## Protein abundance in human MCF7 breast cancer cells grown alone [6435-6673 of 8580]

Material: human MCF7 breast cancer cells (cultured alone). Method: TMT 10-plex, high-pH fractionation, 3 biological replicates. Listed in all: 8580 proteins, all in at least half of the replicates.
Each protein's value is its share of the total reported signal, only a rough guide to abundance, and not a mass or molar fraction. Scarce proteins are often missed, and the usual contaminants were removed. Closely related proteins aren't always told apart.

6435. RERE (Arginine-glutamic acid dipeptide repeats protein); 14 ppm
6436. PLPP6 (Polyisoprenoid diphosphate/phosphate phosphohydrolase PLPP6); 14 ppm
6437. KAT2B (Histone acetyltransferase KAT2B); 14 ppm
6438. OGFOD2 (2-oxoglutarate and iron-dependent oxygenase domain-containing protein 2); 14 ppm
6439. ANKRD26 (Ankyrin repeat domain-containing protein 26); 14 ppm
6440. NEIL2 (Endonuclease 8-like 2); 14 ppm
6441. ZCCHC3 (Zinc finger CCHC domain-containing protein 3); 14 ppm
6442. DCTN5 (Dynactin subunit 5); 14 ppm
6443. C5orf24 (UPF0461 protein C5orf24); 14 ppm
6444. XYLB (Xylulose kinase); 14 ppm
6445. NT5C3B (7-methylguanosine phosphate-specific 5'-nucleotidase); 14 ppm
6446. FXYD3 (FXYD domain-containing ion transport regulator 3); 14 ppm
6447. IL17RA (Interleukin-17 receptor A); 14 ppm
6448. ABHD6 (Monoacylglycerol lipase ABHD6); 14 ppm
6449. METTL15 (12S rRNA N(4)-cytidine methyltransferase METTL15); 14 ppm
6450. IFT172 (Intraflagellar transport protein 172 homolog); 14 ppm
6451. ARSD (Arylsulfatase D); 14 ppm
6452. LETMD1 (LETM1 domain-containing protein 1); 14 ppm
6453. RABAC1 (Prenylated Rab acceptor protein 1); 14 ppm
6454. CTC1 (CST complex subunit CTC1); 14 ppm
6455. WDR81 (WD repeat-containing protein 81); 14 ppm
6456. RSRC2 (Arginine/serine-rich coiled-coil protein 2); 14 ppm
6457. C2orf49 (Ashwin); 14 ppm
6458. H7C469 (Cathepsin D); 14 ppm
6459. SPTSSB (Serine palmitoyltransferase small subunit B); 14 ppm
6460. PWWP2B (PWWP domain-containing protein 2B); 14 ppm
6461. PXMP4 (Peroxisomal membrane protein 4); 14 ppm
6462. CSGALNACT2 (Chondroitin sulfate N-acetylgalactosaminyltransferase 2); 14 ppm
6463. TANGO6 (Transport and Golgi organization protein 6 homolog); 14 ppm
6464. CHMP4A (Charged multivesicular body protein 4a); 14 ppm
6465. KLHDC2 (Kelch domain-containing protein 2); 14 ppm
6466. PUS10 (tRNA pseudouridine synthase Pus10); 14 ppm
6467. CFAP97 (Cilia- and flagella-associated protein 97); 14 ppm
6468. NCK2 (Cytoplasmic protein NCK2); 14 ppm
6469. HERPUD1 (Homocysteine-responsive endoplasmic reticulum-resident ubiquitin-like domain member 1 protein); 14 ppm
6470. NFKBIA (NF-kappa-B inhibitor alpha); 14 ppm
6471. SFT2D2 (Vesicle transport protein SFT2B); 14 ppm
6472. APAF1 (Apoptotic protease-activating factor 1); 14 ppm
6473. FAM219A (Protein FAM219A); 14 ppm
6474. DENND1A (DENN domain-containing protein 1A); 14 ppm
6475. CASP3 (Caspase-3); 14 ppm
6476. R3HCC1L (Coiled-coil domain-containing protein R3HCC1L); 14 ppm
6477. RAD54L2 (Helicase ARIP4); 14 ppm
6478. CCM2 (Cerebral cavernous malformations 2 protein); 14 ppm
6479. TMEM147 (BOS complex subunit TMEM147); 14 ppm
6480. DNAJC30 (DnaJ homolog subfamily C member 30, mitochondrial); 14 ppm
6481. ZNF280D (Zinc finger protein 280D); 14 ppm
6482. MKNK1 (MAP kinase-interacting serine/threonine-protein kinase 1); 14 ppm
6483. ASTE1 (Asteroid homolog 1 (Drosophila), isoform CRA_c); 14 ppm
6484. MFSD1 (Lysosomal dipeptide transporter MFSD1); 14 ppm
6485. SLC26A2 (Sulfate transporter); 14 ppm
6486. PIGU (GPI-anchor transamidase component PIGU); 14 ppm
6487. SNRNP35 (U11/U12 small nuclear ribonucleoprotein 35 kDa protein); 14 ppm
6488. SIRT5 (NAD-dependent protein deacylase sirtuin-5, mitochondrial); 14 ppm
6489. GEN1 (Flap endonuclease GEN homolog 1); 14 ppm
6490. NDFIP1 (NEDD4 family-interacting protein 1); 14 ppm
6491. MEA1 (Male-enhanced antigen 1); 14 ppm
6492. TCTN3 (Tectonic-3); 14 ppm
6493. PYGO2 (Pygopus homolog 2); 14 ppm
6494. PDLIM2 (PDZ and LIM domain protein 2); 14 ppm
6495. CRADD (Death domain-containing protein CRADD); 14 ppm
6496. BTD (Biotinidase); 14 ppm
6497. TBC1D7 (TBC1 domain family member 7); 14 ppm
6498. NSUN6 (tRNA (cytosine(72)-C(5))-methyltransferase NSUN6); 14 ppm
6499. HSD3B7 (3 beta-hydroxysteroid dehydrogenase type 7); 14 ppm
6500. RNF5 (E3 ubiquitin-protein ligase RNF5); 14 ppm
6501. MID2 (Probable E3 ubiquitin-protein ligase MID2); 14 ppm
6502. TAF12 (Transcription initiation factor TFIID subunit 12); 14 ppm
6503. NAA38 (N-alpha-acetyltransferase 38, NatC auxiliary subunit); 14 ppm
6504. COX6A1 (Cytochrome c oxidase subunit 6A1, mitochondrial); 14 ppm
6505. TOE1 (Target of EGR1 protein 1); 14 ppm
6506. SYTL5 (Synaptotagmin-like protein 5); 14 ppm
6507. UGT1A6 (UDP-glucuronosyltransferase 1A6); 14 ppm
6508. SENP1 (Sentrin-specific protease 1); 14 ppm
6509. FTSJ1 (tRNA (cytidine(32)/guanosine(34)-2'-O)-methyltransferase); 14 ppm
6510. NUDT8 (Mitochondrial coenzyme A diphosphatase NUDT8); 14 ppm
6511. PGS1 (CDP-diacylglycerol--glycerol-3-phosphate 3-phosphatidyltransferase, mitochondrial); 13 ppm
6512. LDB1 (LIM domain-binding protein 1); 13 ppm
6513. RNF168 (E3 ubiquitin-protein ligase RNF168); 13 ppm
6514. TIFA (TRAF-interacting protein with FHA domain-containing protein A); 13 ppm
6515. KANSL2 (KAT8 regulatory NSL complex subunit 2); 13 ppm
6516. SFT2D3 (Vesicle transport protein SFT2C); 13 ppm
6517. VPS37C (Vacuolar protein sorting-associated protein 37C); 13 ppm
6518. RNF34 (E3 ubiquitin-protein ligase RNF34); 13 ppm
6519. KBTBD4 (Kelch repeat and BTB domain-containing protein 4); 13 ppm
6520. CHSY1 (Chondroitin sulfate synthase 1); 13 ppm
6521. PIAS3 (E3 SUMO-protein ligase PIAS3); 13 ppm
6522. ZBED6 (Zinc finger BED domain-containing protein 6); 13 ppm
6523. UQCC6 (Ubiquinol-cytochrome c reductase complex assembly factor 6); 13 ppm
6524. DCBLD2 (Discoidin, CUB and LCCL domain-containing protein 2); 13 ppm
6525. RAC3 (Ras-related C3 botulinum toxin substrate 3); 13 ppm
6526. CRAMP1 (Protein cramped-like); 13 ppm
6527. DVL2 (Segment polarity protein dishevelled homolog DVL-2); 13 ppm
6528. SOS2 (Son of sevenless homolog 2); 13 ppm
6529. UBIAD1 (UbiA prenyltransferase domain-containing protein 1); 13 ppm
6530. SETD5 (SET domain-containing protein 5); 13 ppm
6531. POC1B (POC1 centriolar protein homolog B); 13 ppm
6532. RBAK (RB-associated KRAB zinc finger protein); 13 ppm
6533. PPP1R11 (E3 ubiquitin-protein ligase PPP1R11); 13 ppm
6534. OSMR (Oncostatin-M-specific receptor subunit beta); 13 ppm
6535. NHEJ1 (Non-homologous end-joining factor 1); 13 ppm
6536. DOT1L (Histone-lysine N-methyltransferase, H3 lysine-79 specific); 13 ppm
6537. BRSK2 (Serine/threonine-protein kinase BRSK2); 13 ppm
6538. FCHSD2 (FCH and double SH3 domains protein 2); 13 ppm
6539. DNAL1 (Dynein axonemal light chain 1); 13 ppm
6540. IFI30 (Gamma-interferon-inducible lysosomal thiol reductase); 13 ppm
6541. CMC4 (Cx9C motif-containing protein 4); 13 ppm
6542. CERS1 (Ceramide synthase 1); 13 ppm
6543. PTRH1 (Peptidyl-tRNA hydrolase); 13 ppm
6544. FOXP1 (Forkhead box protein P1); 13 ppm
6545. PSMB8 (Proteasome subunit beta type-8); 13 ppm
6546. NACC2 (Nucleus accumbens-associated protein 2); 13 ppm
6547. YIF1B (Protein YIF1B); 13 ppm
6548. LSM1 (U6 snRNA-associated Sm-like protein LSm1); 13 ppm
6549. TIMM22 (Mitochondrial import inner membrane translocase subunit Tim22); 13 ppm
6550. PGGT1B (Geranylgeranyl transferase type-1 subunit beta); 13 ppm
6551. CLN3 (Battenin); 13 ppm
6552. TADA1 (Transcriptional adapter 1); 13 ppm
6553. CRACDL (CRACD-like protein); 13 ppm
6554. ARL14EP (ARL14 effector protein); 13 ppm
6555. LIMK1 (LIM domain kinase 1); 13 ppm
6556. C15orf39 (Uncharacterized protein C15orf39); 13 ppm
6557. ITGB1BP1 (Integrin beta-1-binding protein 1); 13 ppm
6558. UBE2A (Ubiquitin-conjugating enzyme E2 A); 13 ppm
6559. CSRP2BP (Cysteine-rich protein 2-binding protein); 13 ppm
6560. KCTD9 (BTB/POZ domain-containing protein KCTD9); 13 ppm
6561. FAM210A (Protein FAM210A); 13 ppm
6562. RAMAC (RNA guanine-N7 methyltransferase activating subunit); 13 ppm
6563. EBAG9 (Receptor-binding cancer antigen expressed on SiSo cells); 13 ppm
6564. TMEM120B (Transmembrane protein 120B); 13 ppm
6565. RTN2 (Reticulon-2); 13 ppm
6566. ABHD17C (Alpha/beta hydrolase domain-containing protein 17C); 13 ppm
6567. DENND4A (C-myc promoter-binding protein); 13 ppm
6568. PBX2 (Pre-B-cell leukemia transcription factor 2); 13 ppm
6569. CRCP (DNA-directed RNA polymerase III subunit RPC9); 13 ppm
6570. STK32C (Serine/threonine-protein kinase 32C); 13 ppm
6571. RXYLT1 (Ribitol-5-phosphate xylosyltransferase 1); 13 ppm
6572. FAM46A (Family with sequence similarity 46, member A, isoform CRA_a); 13 ppm
6573. AP5B1 (AP-5 complex subunit beta-1); 13 ppm
6574. ZNF324 (Zinc finger protein 324A); 13 ppm
6575. RPAIN (RPA-interacting protein); 13 ppm
6576. KDELR1 (ER lumen protein-retaining receptor); 13 ppm
6577. ATF1 (Cyclic AMP-dependent transcription factor ATF-1); 13 ppm
6578. UBE2L6 (Ubiquitin/ISG15-conjugating enzyme E2 L6); 13 ppm
6579. FBXW2 (F-box/WD repeat-containing protein 2); 13 ppm
6580. SYTL1 (Synaptotagmin-like protein 1); 13 ppm
6581. ICMT (Protein-S-isoprenylcysteine O-methyltransferase); 13 ppm
6582. AMMECR1 (Nuclear protein AMMECR1); 13 ppm
6583. FA2H (Fatty acid 2-hydroxylase); 13 ppm
6584. INO80B (INO80 complex subunit B); 13 ppm
6585. MNT (Max-binding protein MNT); 13 ppm
6586. GNB4 (Guanine nucleotide-binding protein subunit beta-4); 13 ppm
6587. CGREF1 (Cell growth regulator with EF hand domain protein 1); 13 ppm
6588. SNX24 (Sorting nexin-24); 13 ppm
6589. PHAF1 (Phagosome assembly factor 1); 13 ppm
6590. COA4 (Cytochrome c oxidase assembly factor 4 homolog, mitochondrial); 13 ppm
6591. GPN2 (GPN-loop GTPase 2); 13 ppm
6592. SASS6 (Spindle assembly abnormal protein 6 homolog); 13 ppm
6593. THAP11 (THAP domain-containing protein 11); 13 ppm
6594. ATP11A (Probable phospholipid-transporting ATPase IH); 13 ppm
6595. ENTPD2 (Ectonucleoside triphosphate diphosphohydrolase 2); 13 ppm
6596. PCBD2 (Pterin-4-alpha-carbinolamine dehydratase 2); 13 ppm
6597. EPHX4 (Epoxide hydrolase 4); 13 ppm
6598. MTFR2 (Mitochondrial fission regulator 2); 13 ppm
6599. TVP23C (Golgi apparatus membrane protein TVP23 homolog C); 13 ppm
6600. WDR83 (WD repeat domain-containing protein 83); 13 ppm
6601. ST3GAL4 (CMP-N-acetylneuraminate-beta-galactosamide-alpha-2,3-sialyltransferase 4); 13 ppm
6602. FOXJ3 (Forkhead box protein J3); 13 ppm
6603. TMEM131L (Transmembrane protein 131-like); 13 ppm
6604. UCK1 (Uridine-cytidine kinase 1); 13 ppm
6605. NAPEPLD (N-acyl-phosphatidylethanolamine-hydrolyzing phospholipase D); 13 ppm
6606. PCMTD2 (Protein-L-isoaspartate O-methyltransferase domain-containing protein 2); 13 ppm
6607. AGTPBP1 (Cytosolic carboxypeptidase 1); 13 ppm
6608. AP1S2 (AP-1 complex subunit sigma-2); 13 ppm
6609. TAPBP (Tapasin); 13 ppm
6610. FBXO42 (F-box only protein 42); 13 ppm
6611. ARB2A (Cotranscriptional regulator ARB2A); 13 ppm
6612. IPPK (Inositol-pentakisphosphate 2-kinase); 13 ppm
6613. RAP1GAP2 (Rap1 GTPase-activating protein 2); 13 ppm
6614. MAST2 (Microtubule-associated serine/threonine-protein kinase 2); 13 ppm
6615. FAM193B (Protein FAM193B); 13 ppm
6616. STING1 (Stimulator of interferon genes protein); 13 ppm
6617. CHFR (E3 ubiquitin-protein ligase CHFR); 13 ppm
6618. CENPS (Centromere protein S); 13 ppm
6619. RFK (Riboflavin kinase); 13 ppm
6620. SGO2 (Shugoshin 2); 13 ppm
6621. CHRAC1 (Chromatin accessibility complex protein 1); 13 ppm
6622. TOR2A (Torsin-2A); 13 ppm
6623. SIPA1L2 (Signal-induced proliferation-associated 1-like protein 2); 13 ppm
6624. PADI2 (Protein-arginine deiminase type-2); 13 ppm
6625. DYNLT3 (Dynein light chain Tctex-type 3); 13 ppm
6626. OIP5 (Protein Mis18-beta); 13 ppm
6627. TRIM3 (Tripartite motif-containing protein 3); 13 ppm
6628. ARFIP2 (Arfaptin-2); 13 ppm
6629. TMEM161A (Transmembrane protein 161A); 13 ppm
6630. ERN1 (Serine/threonine-protein kinase/endoribonuclease IRE1); 12 ppm
6631. AGFG2 (Arf-GAP domain and FG repeat-containing protein 2); 12 ppm
6632. ATG13 (Autophagy-related protein 13); 12 ppm
6633. SLC37A1 (Glucose-6-phosphate exchanger SLC37A1); 12 ppm
6634. TCF7L2 (Transcription factor 7-like 2); 12 ppm
6635. TMEM102 (Transmembrane protein 102); 12 ppm
6636. GLUD2 (Glutamate dehydrogenase 2, mitochondrial); 12 ppm
6637. RPL26L1 (Ribosomal protein uL24-like); 12 ppm
6638. RFXANK (DNA-binding protein RFXANK); 12 ppm
6639. ZFP91 (E3 ubiquitin-protein ligase ZFP91); 12 ppm
6640. IRAK4 (Interleukin-1 receptor-associated kinase 4); 12 ppm
6641. REV1 (DNA repair protein REV1); 12 ppm
6642. PHF20 (PHD finger protein 20); 12 ppm
6643. BSCL2 (HCG2020143, isoform CRA_b); 12 ppm
6644. FBXO6 (F-box only protein 6); 12 ppm
6645. TUBD1 (Tubulin delta chain); 12 ppm
6646. MAPRE2 (Microtubule-associated protein RP/EB family member 2); 12 ppm
6647. ZNF276 (Zinc finger protein 276); 12 ppm
6648. SREK1IP1 (Protein SREK1IP1); 12 ppm
6649. TMTC2 (Protein O-mannosyl-transferase TMTC2); 12 ppm
6650. FANCG (Fanconi anemia group G protein); 12 ppm
6651. TMEM184C (Transmembrane protein 184C); 12 ppm
6652. SHB (SH2 domain-containing adapter protein B); 12 ppm
6653. BMP7 (Bone morphogenetic protein 7); 12 ppm
6654. VPS26C (Vacuolar protein sorting-associated protein 26C); 12 ppm
6655. NADK (NAD kinase); 12 ppm
6656. FMN1 (Formin-1); 12 ppm
6657. TBCEL (Tubulin-specific chaperone cofactor E-like protein); 12 ppm
6658. AMDHD2 (N-acetylglucosamine-6-phosphate deacetylase); 12 ppm
6659. FBXO2 (F-box only protein 2); 12 ppm
6660. IL13RA1 (Interleukin-13 receptor subunit alpha-1); 12 ppm
6661. ZNF277 (Zinc finger protein 277); 12 ppm
6662. IFI16 (Gamma-interferon-inducible protein 16); 12 ppm
6663. DNAJB4 (DnaJ homolog subfamily B member 4); 12 ppm
6664. TMEM115 (Transmembrane protein 115); 12 ppm
6665. TUBGCP5 (Gamma-tubulin complex component 5); 12 ppm
6666. GAB2 (GRB2-associated-binding protein 2); 12 ppm
6667. PHYKPL (5-phosphohydroxy-L-lysine phospho-lyase); 12 ppm
6668. AP5S1 (AP-5 complex subunit sigma-1); 12 ppm
6669. PDZK1 (Na(+)/H(+) exchange regulatory cofactor NHE-RF3); 12 ppm
6670. TRAPPC6A (Trafficking protein particle complex subunit 6A); 12 ppm
6671. GALNT11 (Polypeptide N-acetylgalactosaminyltransferase 11); 12 ppm
6672. CDR2L (Cerebellar degeneration-related protein 2-like); 12 ppm
6673. TTPAL (Alpha-tocopherol transfer protein-like); 12 ppm